PA14_41030, SnoaL-like domain-containing protein, Pseudomonas aeruginosa [A0A0H2Z8Q2]

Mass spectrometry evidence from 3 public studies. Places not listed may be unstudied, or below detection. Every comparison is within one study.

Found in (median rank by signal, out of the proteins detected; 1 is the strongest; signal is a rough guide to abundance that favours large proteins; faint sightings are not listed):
  cultured cells — no. 1800 of 3500 (2 studies, 1600 to 1900)

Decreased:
  nutrient-replete growth vs 48 h nitrogen starvation [Pseudomonas aeruginosa UCBPP-PA14 cells in MOPS minimal medium]: 7.2-fold (n=4)
  3 h vs 1 h of growth [Pseudomonas aeruginosa PA14 liquid cultures]: 2.3-fold (n=4)